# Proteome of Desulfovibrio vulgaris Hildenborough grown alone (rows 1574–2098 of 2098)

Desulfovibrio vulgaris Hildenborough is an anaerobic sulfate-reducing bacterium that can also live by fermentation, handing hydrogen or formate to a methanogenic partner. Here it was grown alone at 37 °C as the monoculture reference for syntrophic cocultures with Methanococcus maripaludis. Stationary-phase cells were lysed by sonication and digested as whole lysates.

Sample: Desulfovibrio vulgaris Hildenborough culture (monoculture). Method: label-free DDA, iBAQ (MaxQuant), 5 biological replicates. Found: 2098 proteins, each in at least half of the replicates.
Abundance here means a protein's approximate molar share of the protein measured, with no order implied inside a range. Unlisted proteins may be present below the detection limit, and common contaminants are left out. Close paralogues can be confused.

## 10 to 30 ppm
Symbol	Name
acsA	Acetyl-coenzyme A synthetase
cheA-1	Histidine kinase
coaE	Dephospho-CoA kinase
cobB-1	Cobyrinate a,c-diamide synthase
cobJ	Precorrin-3b C17-methyltransferase
cobL	Precorrin-6Y C5,15-methyltransferase (Decarboxylating)
cutE	Apolipoprotein N-acyltransferase
dcrA	Chemoreceptor protein A
dnaE	DNA-directed DNA polymerase
DVUA0003	Uncharacterized protein
DVUA0004	DNA-binding protein HU, putative
DVUA0021	HlyD_D23 domain-containing protein
DVUA0068	Membrane protein, putative
DVUA0082	Site-specific recombinase, phage integrase family
DVUA0087	Histidine kinase
DVUA0098	Dehydrogenase, putative
DVUA0119	Type 3 secretion system ATPase
DVUA0122	Type III secretion system protein, YscR family
DVU_0005	Lipoprotein, putative
DVU_0011	TRAP transporter solute receptor DctP
DVU_0031	AzlC family protein
DVU_0040	Uncharacterized protein
DVU_0053	Sulfate permease, putative
DVU_0058	Efflux transporter, RND family, MFP subunit
DVU_0068	GTPase
DVU_0069	AAA_27 domain-containing protein
DVU_0083	DUF309 domain-containing protein
DVU_0125	HlyD_D23 domain-containing protein
DVU_0130	Phosphoglycolate phosphatase, putative
DVU_0159	Thioesterase family protein
DVU_0249	Phosphonate ABC transporter, periplasmic phosphonate-binding protein
DVU_0263	Acidic cytochrome c3
DVU_0270	Histidine kinase
DVU_0281	Exopolysaccharide biosynthesis protein, putative
DVU_0290	Lipoprotein, putative
DVU_0293	Prokaryotic dksA/traR C4-type zinc finger family protein
DVU_0328	Glycosyl transferase, group 1 family protein
DVU_0333	HDc domain-containing protein
DVU_0351	Cytidine 5monophosphate N-acetylneuraminic acid synthetase, putative/polysaccharide biosynthesis protein
DVU_0374	Pyruvate ferredoxin/flavodoxin oxidoreductase family protein
DVU_0380	Sulfatase, putative
DVU_0383	Cytochrome c domain-containing protein
DVU_0400	HSDR_N_2 domain-containing protein
DVU_0413	Potassium uptake protein, TrkH family
DVU_0436	Transcriptional regulator, TetR family
DVU_0512	Flagellar basal-body rod protein FlgF
DVU_0539	Sigma-54 dependent DNA-binding response regulator
DVU_0569	Transcriptional regulatory protein TyrR
DVU_0578	Formate dehydrogenase accessory protein FdhD, putative
DVU_0583	Lipoprotein, putative
DVU_0585	CoA_binding domain-containing protein
DVU_0647	Iron compound ABC transporter, periplasmic iron compount-binding protein, putative
DVU_0648	Iron compound ABC transporter, ATP-binding protein
DVU_0679	Sigma-54 dependent transcriptional regulator/response regulator
DVU_0681	Histidine kinase
DVU_0688	Uncharacterized protein
DVU_0721	Histidine kinase
DVU_0765	Hydroxypyruvate reductase, putative
DVU_0771	Molybdenum-pterin binding domain protein/site-specific recombinase, phage integrase family
DVU_0821	FlgO domain-containing protein
DVU_0885	Amidohydrolase family protein
DVU_0888	Response regulator
DVU_0932	Sensor histidine kinase
DVU_0952	Metallophosphoesterase
DVU_1027	Uncharacterized protein
DVU_1035	Glucokinase, putative
DVU_1052	CBS domain protein
DVU_1071	Uncharacterized protein
DVU_1093	HAD-superfamily hydrolase, subfamily IA, variant 3
DVU_1097	ApbE family lipoprotein
DVU_1136	Host-nuclease inhibitor protein Gam, putative
DVU_1165	Pyridine nucleotide-disulfide oxidoreductase
DVU_1182	PAS domain-containing protein
DVU_1210	DUF177 domain-containing protein
DVU_1237	Amino acid ABC transporter, permease protein, His/Glu/Gln/Arg/opine family
DVU_1268	General secretion pathway GspH domain-containing protein
DVU_1271	General secretion pathway protein F, putative
DVU_1273	Bacterial type II/III secretion system protein
DVU_1339	Lipoprotein, putative
DVU_1349	Geranylgeranyl diphosphate synthase
DVU_1388	PBPb domain-containing protein
DVU_1409	Uncharacterized protein
DVU_1464	Heptosyltransferase family protein
DVU_1465	CgeB family protein
DVU_1491	YcfA family protein
DVU_1510	Uncharacterized protein
DVU_1538	Lipoprotein
DVU_1552	Xanthine dehydrogenase accessory factor
DVU_1626	LPS export ABC transporter periplasmic protein LptC
DVU_1729	Killer protein, putative
DVU_1766	Aspartate ammonia-lyase, putative
DVU_1772	Pyridine nucleotide-disulfide oxidoreductase
DVU_1804	Glycosyl transferase, group 1 family protein
DVU_1805	GGDEF domain protein
DVU_1815	Cytochrome c oxidase subunit 1
DVU_1824	Hydrolase_4 domain-containing protein
DVU_1835	Biotin--acetyl-CoA-carboxylase ligase
DVU_1877	Polysaccharide deacetylase family protein
DVU_1902	PpiC domain-containing protein
DVU_1943	Uncharacterized protein
DVU_2022	Site-specific DNA-methyltransferase (adenine-specific)
DVU_2042	Fic family protein
DVU_2051	Uncharacterized protein
DVU_2062	DNA helicase
DVU_2063	PDDEXK_1 domain-containing protein
DVU_2092	ThiF family protein
DVU_2113	Xanthine/uracil permease family protein
DVU_2131	Nucleoside 2-deoxyribosyltransferase
DVU_2136	FxsA cytoplasmic membrane protein
DVU_2159	Uncharacterized protein
DVU_2177	Uncharacterized protein
DVU_2227	PilZ domain-containing protein
DVU_2233	AB hydrolase-1 domain-containing protein
DVU_2234	HI0933 family protein
DVU_2245	MutT/nudix family protein
DVU_2246	S1 RNA binding domain protein
DVU_2353	Glycosyl transferase, group 2 family protein
DVU_2356	Membrane protein, putative
DVU_2378	Transcriptional regulator, AraC family
DVU_2397	Uncharacterized protein
DVU_2407	Isoprenylcysteine carboxyl methyltransferase
DVU_2423	Transcriptional regulator, putative
DVU_2439	Efflux transporter, RND family, MFP subunit
DVU_2440	Uncharacterized protein
DVU_2489	Late competence development protein ComFB
DVU_2491	ABC transporter, ATP-binding protein
DVU_2568	Peptidase, M20/M25/M40 family
DVU_2576	Oligopeptide ABC transporter, ATP-binding protein
DVU_2580	Response regulator
DVU_2588	DNA-binding response regulator
DVU_2615	Bacterial extracellular solute-binding protein, family 3
DVU_2630	Lipoprotein, putative
DVU_2633	Transcriptional regulator, putative
DVU_2636	HlyD_D23 domain-containing protein
DVU_2637	HAMP domain protein
DVU_2816	Efflux pump membrane transporter
DVU_2839	Antitoxin SocA-like Panacea domain-containing protein
DVU_2842	Cytosine-specific methyltransferase
DVU_2877	Uncharacterized protein
DVU_2909	Transcriptional regulator, MarR family
DVU_2933	Response regulator/sensory box/HDIG domain protein
DVU_2945	Conserved domain protein
DVU_2948	Bacterial flagellin N-terminal domain protein
DVU_2967	Histidine kinase
DVU_2997	Glycosyltransferase-like protein
DVU_2998	Uncharacterized protein
DVU_3007	Tetratricopeptide TPR_2 repeat protein
DVU_3011	WbqC-like family protein
DVU_3015	Conserved domain protein
DVU_3061	Histidine kinase
DVU_3062	Histidine kinase
DVU_3089	Uncharacterized protein
DVU_3102	TonB family protein
DVU_3111	Transcriptional regulator, Crp/Fnr family
DVU_3131	Transcriptional regulator, putative
DVU_3192	Glycosyl transferase, group 1 family protein
DVU_3216	Histidine kinase
DVU_3219	Uncharacterized protein
DVU_3250	Uncharacterized protein
DVU_3254	PDZ domain protein
DVU_3268	Arginine dihydrolase ArgZ/ArgE-like C-terminal second subdomain domain-containing protein
DVU_3287	Glycosyl transferase, group 2 family protein
DVU_3292	Pyridine nucleotide-disulfide oxidoreductase
DVU_3305	Sigma-54 dependent transcriptional regulator/response regulator
DVU_3312	Heavy metal sensor signal transduction histidine kinase
DVU_3344	Tad domain-containing protein
DVU_3369	Conserved domain protein
flgI	Flagellar P-ring protein
fliI	Flagellum-specific ATP synthase FliI
folK	2-amino-4-hydroxy-6-hydroxymethyldihydropteridine pyrophosphokinase
ftsE	Cell division ATP-binding protein FtsE
glnB-2	Nitrogen regulatory protein P-II
hynB1	Periplasmic [NiFe] hydrogenase small subunit 1
iciA	Chromosome initiation inhibitor
iseH	Isethionate sulfite-lyase activating enzyme
ispDF	Bifunctional enzyme IspD/IspF
lepA	Elongation factor 4
lipB	Octanoyltransferase
lpxB	Lipid-A-disaccharide synthase
lytR	DNA-binding response regulator LytR
mnmG	tRNA uridine 5-carboxymethylaminomethyl modification enzyme MnmG
mop	Aldehyde oxidoreductase
motA-2	Chemotaxis protein MotA
murB	UDP-N-acetylenolpyruvoylglucosamine reductase
mutM	Formamidopyrimidine-DNA glycosylase
nadC	Quinolinate phosphoribosyltransferase [decarboxylating]
nadD	Probable nicotinate-nucleotide adenylyltransferase
nadE	Glutamine-dependent NAD(+) synthetase
nifK	Nitrogenase molybdenum-iron protein beta chain
nnrD	Bifunctional NAD(P)H-hydrate repair enzyme
pomB	Chemotaxis protein PomB
priA	Primosomal protein N
prmA	Ribosomal protein L11 methyltransferase
pth	Peptidyl-tRNA hydrolase
qrcD	Menaquinone reductase, integral membrane subunit
queC	7-cyano-7-deazaguanine synthase
queE	7-carboxy-7-deazaguanine synthase
queH	Epoxyqueuosine reductase QueH
rluC	Ribosomal large subunit pseudouridine synthase C
rnfE	Ion-translocating oxidoreductase complex subunit E
rnpA	Ribonuclease P protein component
rsmA	Ribosomal RNA small subunit methyltransferase A
sfsA	Sugar fermentation stimulation protein homolog
thiL	Thiamine-monophosphate kinase
trmD	tRNA (guanine-N(1)-)-methyltransferase
truA	tRNA pseudouridine synthase A

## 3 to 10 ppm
Gene	Name
acs	Acetyl-CoA synthetase
arsC	Protein-tyrosine-phosphatase
cas1	CRISPR-associated endonuclease Cas1
ccmF	Cytochrome c-type biogenesis protein CcmF
cheA-2	Histidine kinase
cheD	Probable chemoreceptor glutamine deamidase CheD
cheV-2	Chemotaxis protein CheV
cheW-3	Chemotaxis protein CheW
cobH	Precorrin-8X methylmutase
dacA	Diadenylate cyclase
dcrH	Methyl-accepting chemotaxis protein DcrH
dnaG	DNA primase
dtd	D-aminoacyl-tRNA deacylase
DVUA0047	ATPgrasp_ST domain-containing protein
DVUA0063	Orn/DAP/Arg family decarboxylase
DVUA0067	Membrane protein, putative
DVUA0080	Glycosyl transferase, group 2 family protein
DVUA0081	Glycosyl transferase, group 1/2 family protein
DVUA0085	AAA domain-containing protein
DVUA0130	CRISPR-associated protein, CT1134 family
DVU_0018	Methyl-accepting chemotaxis protein, putative
DVU_0030	Transcriptional regulator, GntR family
DVU_0036	Zinc resistance-associated protein
DVU_0049	OmpA family protein
DVU_0092	Histidine kinase
DVU_0100	TonB-dependent receptor
DVU_0101	Methlytransferase, UbiE/COQ5 family
DVU_0109	Histidine kinase
DVU_0151	HAMP domain/sigma-54 interaction domain protein
DVU_0155	Type I phosphodiesterase/nucleotide pyrophosphatase family protein
DVU_0164	Cation efflux family protein
DVU_0168	Oligopeptide/dipeptide ABC transporter, permease protein
DVU_0171	Hemolysin-related protein
DVU_0176	Glycerophosphoryl diester phosphodiesterase family protein
DVU_0226	Uncharacterized protein
DVU_0245	Protein phosphatase, putative
DVU_0256	ATP-dependent RNA helicase, DEAD/DEAH box family
DVU_0271	Histidine kinase
DVU_0294	Glycosyl transferase, group 2 family protein
DVU_0299	Anaerobic ribonucleoside-triphosphate reductase, putative
DVU_0300	Radical SAM domain protein
DVU_0309	Transcriptional regulator, LysR family
DVU_0311	Flagellar assembly protein FliH, putative
DVU_0330	Response regulator
DVU_0355	Sensory box/GGDEF domain protein
DVU_0358	Class I SAM-dependent methyltransferase
DVU_0379	Transcriptional regulator, putative
DVU_0411	Heptosyltransferase family protein
DVU_0431	Ech hydrogenase, subunit EchD, putative
DVU_0455	Xylose isomerase domain protein TIM barrel
DVU_0478	Ser/Thr protein phosphatase family
DVU_0482	Sensory box histidine kinase/response regulator
DVU_0506	DHH family protein
DVU_0525	Transcriptional regulator, MarR family
DVU_0527	dTTP/UTP pyrophosphatase
DVU_0534	Protein DVU_0534
DVU_0540	Histidine kinase
DVU_0554	NAD-dependent epimerase/dehydratase family protein
DVU_0562	ISD1, transposase OrfA
DVU_0582	Histidine kinase
DVU_0612	STAS domain protein
DVU_0619	Sigma-54 dependent transcriptional regulator
DVU_0635	Dolichyl-phosphate-mannose-protein mannosyltransferase family protein
DVU_0653	Sigma-54 dependent transcriptional regulator, putative/response regulator
DVU_0700	Methyl-accepting chemotaxis protein
DVU_0731	BPL_N domain-containing protein
DVU_0749	DNA-binding response regulator
DVU_0750	Methyl-accepting chemotaxis protein
DVU_0763	GGDEF domain protein
DVU_0803	Histidine kinase
DVU_0827	Glycolate oxidase, subunit GlcD, putative
DVU_0852	Extracellular solute-binding protein, putative
DVU_0858	Lipoprotein, putative
DVU_0867	Aromatic amino acid decarboxylase, putative
DVU_0878	DnaK suppressor protein, putative
DVU_0897	RNA modification enzyme, MiaB-family
DVU_0903	HD domain protein
DVU_0940	GGDEF domain protein
DVU_0972	HD domain protein
DVU_0991	RNase_H_2 domain-containing protein
DVU_1002	Conserved domain protein
DVU_1003	DnaJ domain protein
DVU_1019	Conserved domain protein
DVU_1036	TVP38/TMEM64 family membrane protein
DVU_1037	Mercuric reductase, putative
DVU_1054	D,D-heptose 1,7-bisphosphate phosphatase
DVU_1055	Heptosyltransferase family protein
DVU_1059	Aminotransferase, putative
DVU_1061	Glycosyl transferase, group 1 family protein
DVU_1070	Branched chain amino acid ABC transporter, ATP-binding protein
DVU_1086	Uncharacterized protein
DVU_1088	Agmatinase
DVU_1156	Sigma-54 dependent transcriptional regulator, putative/response regulator
DVU_1181	Response regulator
DVU_1183	HD domain protein
DVU_1190	Sensory box/GGDEF domain/EAL domain protein
DVU_1194	DNA-directed DNA polymerase
DVU_1217	MATE efflux family protein
DVU_1235	Uncharacterized protein
DVU_1246	Membrane protein, putative
DVU_1252	Membrane protein, putative
DVU_1261	Conserved domain protein
DVU_1266	Prepilin-type N-terminal cleavage/methylation domain-containing protein
DVU_1275	Uncharacterized protein
DVU_1331	Transcriptional regulator, LysR family
DVU_1356	HD domain protein
DVU_1387	Aminopeptidase domain protein
DVU_1389	Uncharacterized protein
DVU_1404	Radical SAM domain protein
DVU_1410	Conserved domain protein
DVU_1418	Histidine kinase
DVU_1446	Heptosyltransferase family protein
DVU_1451	Response regulator
DVU_1478	Uncharacterized protein
DVU_1520	Uncharacterized protein
DVU_1527	Site-specific recombinase, phage integrase family
DVU_1563	Histidine kinase
DVU_1566	Phosphoadenosine phosphosulfate reductase, putative
DVU_1587	Amino-acid acetyltransferase
DVU_1653	PolyA polymerase family protein
DVU_1663	Permease, putative
DVU_1670	UPF0033 domain-containing protein
DVU_1686	Replication-associated recombination protein A
DVU_1703	Type I restriction enzyme R Protein
DVU_1708	Uncharacterized protein
DVU_1718	Uncharacterized protein
DVU_1757	Site-specific recombinase, phage integrase family
DVU_1774	Uncharacterized protein
DVU_1852	LprI domain-containing protein
DVU_1866	Uncharacterized protein
DVU_1935	Phosphonate ABC transporter, permease protein
DVU_1955	TPR domain protein
DVU_1956	Heptosyltransferase family protein
DVU_1983	APH domain-containing protein
DVU_1999	Sulfate transporter family protein
DVU_2058	HDIG domain protein
DVU_2067	GGDEF domain protein
DVU_2139	Histone deacetylase family protein
DVU_2147	L-serine ammonia-lyase
DVU_2148	CBS/transporter associated domain protein
DVU_2168	Major head protein
DVU_2197	Site-specific recombinase, phage integrase family
DVU_2203	Endoribonuclease, L-PSP family
DVU_2211	Tetratricopeptide TPR_2 repeat protein
DVU_2275	Sigma-54 dependent transcriptional regulator
DVU_2303	Conserved domain protein
DVU_2319	Transcriptional regulator domain protein
DVU_2335	Conserved domain protein
DVU_2337	Peptidase, M23/M37 family
DVU_2338	DNA repair protein, HhH-GPD family
DVU_2352	Glycosyl transferase, group 2 family protein
DVU_2375	Lipoprotein releasing system, permease protein
DVU_2412	Histidine kinase
DVU_2413	UPF0313 protein DVU_2413
DVU_2435	Transporter, CorA family
DVU_2447	Peptidase C39-like domain-containing protein
DVU_2485	Membrane protein, putative
DVU_2546	Histidine kinase
DVU_2551	HD domain protein
DVU_2563	Beta-ketoacyl synthase, putative
DVU_2567	TrmB domain-containing protein
DVU_2578	Response regulator
DVU_2584	Transporter, CorA family
DVU_2607	Uncharacterized protein
DVU_2620	Dienelactone hydrolase
DVU_2638	Conserved domain protein
DVU_2684	Type IV pilus assembly PilZ
DVU_2737	RNA methyltransferase, TrmH family
DVU_2739	Phosphoenolpyruvate synthase
DVU_2772	Nickel insertion protein
DVU_2806	MotA/TolQ/ExbB proton channel family protein
DVU_2815	Outer membrane efflux protein
DVU_2819	Transcriptional regulator, TetR family
DVU_2841	Type II restriction endonuclease, putative
DVU_2911	Hemolysin A
DVU_2913	Lipoprotein, putative
DVU_2931	Histidine kinase
DVU_2941	CxxC_CXXC_SSSS domain-containing protein
DVU_2968	Histidine kinase
DVU_2971	Glycosyl transferase, family 8
DVU_2975	Hydrolase, putative
DVU_2993	Glycosyl transferase, group 1/2 family protein
DVU_2994	Glycosyl transferase, group 2 family protein
DVU_2996	NAD-dependent epimerase/dehydratase family protein
DVU_3000	Capsule polysaccharide biosynthesis protein
DVU_3013	Glycosyl transferase, group 2 family protein
DVU_3016	B12 binding domain protein/radical SAM domain protein
DVU_3021	HDIG domain protein
DVU_3046	Glycosyl transferase, group 1 family protein
DVU_3057	Heme chaperone HemW
DVU_3068	GAF domain/sensory box/EAL domain protein
DVU_3110	L-aspartate oxidase, putative
DVU_3123	HD domain protein
DVU_3146	Uncharacterized protein
DVU_3164	ABC transporter, permease protein
DVU_3180	GGDEF domain protein
DVU_3201	Uncharacterized protein
DVU_3203	DNA polymerase III, delta prime subunit, putative
DVU_3214	Phosphoenolpyruvate synthase
DVU_3221	Histidine kinase
DVU_3231	Flagella-associated GTP-binding protein
DVU_3237	Phosphoenolpyruvate synthase
DVU_3336	Potassium channel histidine kinase domain protein/universal stress protein
DVU_3359	Uncharacterized protein
DVU_3395	Peptidase, M23/M37 family
flgD	Basal-body rod modification protein FlgD
folC	Folylpolyglutamate synthase
glgB	1,4-alpha-glucan branching enzyme GlgB
glnD	Bifunctional uridylyltransferase/uridylyl-removing enzyme
gpsA	Glycerol-3-phosphate dehydrogenase [NAD(P)+]
hsdM	Site-specific DNA-methyltransferase (adenine-specific)
hydC	[Fe] hydrogenase gamma
ispE	4-diphosphocytidyl-2-C-methyl-D-erythritol kinase
kdpB	Potassium-transporting ATPase ATP-binding subunit
kdpC	Potassium-transporting ATPase KdpC subunit
livF	High-affinity branched-chain amino acid ABC transporter, ATP-binding protein
lytS	Histidine kinase
miaA	tRNA dimethylallyltransferase
mnmA	tRNA-specific 2-thiouridylase MnmA
mreC	Cell shape-determining protein MreC
mutT	Mutator mutT protein
mutY	Adenine DNA glycosylase
prmC	Release factor glutamine methyltransferase
recD2	ATP-dependent RecD-like DNA helicase
rhlE	ATP-dependent RNA helicase RhlE
sppA	Signal peptide peptidase SppA, 36K type
sucCD	Succinate--CoA ligase
tadA	tRNA-specific adenosine deaminase
tilS	tRNA(Ile)-lysidine synthase
tnaA	Tryptophanase
tolQ-1	TolQ protein
trpF-2	N-(5-phosphoribosyl)anthranilate isomerase
xseA	Exodeoxyribonuclease 7 large subunit

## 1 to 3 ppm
Gene	Protein
cbiD	Cobalt-precorrin-5B C(1)-methyltransferase
cooS	Carbon monoxide dehydrogenase
DVUA0008	Nitrogenase molybdenum-iron cofactor biosynthesis protein NifN, putative
DVUA0019	Site-specific DNA-methyltransferase (adenine-specific)
DVUA0036	TPR domain protein
DVUA0057	Sigma-54 dependent transcriptional regulator/response regulator
DVUA0058	BNR/Asp-box repeat protein
DVUA0152	Conserved domain protein
DVU_0025	Histidine kinase
DVU_0059	AcrB/AcrD/AcrF family protein
DVU_0070	Ser/Thr protein phosphatase family protein
DVU_0077	Fusaric acid resistance protein conserved region
DVU_0081	Histidine kinase
DVU_0112	Deoxyribodipyrimidine photolyase, putative
DVU_0120	ABC transporter, substrate-binding protein, putative
DVU_0346	Membrane protein, putative
DVU_0422	Sensory box/GGDEF domain/EAL domain protein
DVU_0438	AcrB/AcrD/AcrF family protein
DVU_0480	YkgJ family cysteine cluster protein
DVU_0484	ABC transporter, ATP-binding protein
DVU_0636	Response regulator/GGDEF domain protein
DVU_0666	HD domain protein
DVU_0670	Exopolysaccharide production protein, putative
DVU_0680	Histidine kinase
DVU_0737	Histidine kinase
DVU_0738	Substrate-binding protein, putative
DVU_0743	Histidine kinase
DVU_0751	Amino acid ABC transporter, permease protein, His/Glu/Gln/Arg/opine family
DVU_0804	Sigma-54 dependent transcriptional regulator/response regulator
DVU_0861	Glycosyl transferase, group 1 family protein
DVU_0872	Glycosyl transferase, group 2 family protein
DVU_0933	Response regulator
DVU_1116	Phage major capsid protein E
DVU_1139	Bacteriophage DNA transposition B protein, putative
DVU_1415	AsmA family protein
DVU_1421	Lipoprotein
DVU_1447	CgeB family protein
DVU_1934	Phosphonate ABC transporter, permease protein
DVU_1958	Histidine kinase
DVU_1959	EAL domain/GGDEF domain protein
DVU_2079	Histidine kinase
DVU_2101	Translocation and assembly module TamB C-terminal domain-containing protein
DVU_2133	UPF0324 membrane protein DVU_2133
DVU_2188	Primase, putative
DVU_2261	DUF3880 domain-containing protein
DVU_2340	Amino acid ABC transporter, permease protein, His/Glu/Gln/Arg/opine family
DVU_2359	Sigma-54 dependent transcriptional regulator
DVU_2382	Conserved domain protein
DVU_2387	ABC transporter, ATP-binding protein
DVU_2432	Sensory box/GGDEF domain/EAL domain protein
DVU_2437	ABC transporter, permease protein
DVU_2570	GGDEF domain/HAMP domain protein
DVU_2587	Histidine kinase
DVU_2644	Transcriptional regulator, GntR family
DVU_2663	ATPase P
DVU_2781	Lipoprotein
DVU_2944	ErfK/YbiS/YcfS/YnhG family protein
DVU_3014	Asparagine synthetase, glutamine-hydrolyzing
DVU_3022	Histidine kinase
DVU_3026	L-lactate permease
DVU_3058	Histidine kinase
DVU_3064	Sensory box/GGDEF domain/EAL domain protein
DVU_3091	FAD_binding_2 domain-containing protein
DVU_3144	Cytochrome c family protein
DVU_3247	Efflux transporter, RND family, MFP subunit
DVU_3269	Histidine kinase
DVU_3290	Conserved domain protein
DVU_3313	Transcriptional regulator, LysR family
DVU_3332	Heavy metal translocating P-type ATPase
DVU_3335	Histidine kinase
DVU_3376	Sulfatase family protein
hflX	GTPase HflX
hypF	Carbamoyltransferase HypF
livG	High-affinity branched chain amino acid ABC transporter, ATP-binding protein
mviN-2	Probable lipid II flippase MurJ
rluB	Pseudouridine synthase
uvrC	UvrABC system protein C
xerC	Tyrosine recombinase XerC

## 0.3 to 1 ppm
Symbol	Name
DVU_0331	Histidine kinase
DVU_0452	MTS domain-containing protein
DVU_1413	Peripla_BP_6 domain-containing protein
DVU_1836	tRNA nucleotidyltransferase, putative
DVU_2102	Outer membrane protein, OMP85 family
DVU_2129	Histidine kinase
DVU_2149	NFACT-R_1 domain-containing protein
DVU_2809	Cytochrome c3